**Leishmania donovani LDBPK_343420, Uncharacterized protein**

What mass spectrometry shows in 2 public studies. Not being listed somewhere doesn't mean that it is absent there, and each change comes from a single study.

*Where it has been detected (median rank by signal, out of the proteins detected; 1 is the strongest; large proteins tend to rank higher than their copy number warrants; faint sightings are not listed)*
* axenic amastigotes — no. 720 of 2500 (1 study)
* cultured cells — no. 1900 of 5800 (2 studies, 1200 to 2600)

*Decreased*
* 24 h putrescine starvation vs putrescine-supplemented 0 h — Leishmania donovani ornithine decarboxylase deletion (del-odc) promastigotes — 1.5x (n=3)